# GADD45GIP1, Large ribosomal subunit protein mL64 in Bos taurus [A1A4P4]

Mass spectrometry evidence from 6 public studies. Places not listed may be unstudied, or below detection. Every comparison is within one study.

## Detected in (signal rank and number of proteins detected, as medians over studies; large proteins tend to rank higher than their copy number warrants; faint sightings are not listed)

myoblasts; no. 1300 of 4800 (1 study)
MDBK cells (Bos taurus with Caprine alphaherpesvirus 1); no. 1800 of 3100 (1 study)
MDBK cells; no. 1900 of 3100 (1 study)
granulosa cells; no. 2200 of 4100 (1 study)
testis; no. 2800 of 4400 (1 study)
kidney; no. 3100 of 5200 (1 study)

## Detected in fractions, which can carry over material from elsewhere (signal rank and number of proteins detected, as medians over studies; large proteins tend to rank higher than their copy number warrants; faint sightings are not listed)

heart, mitochondria; no. 820 of 3500 (1 study)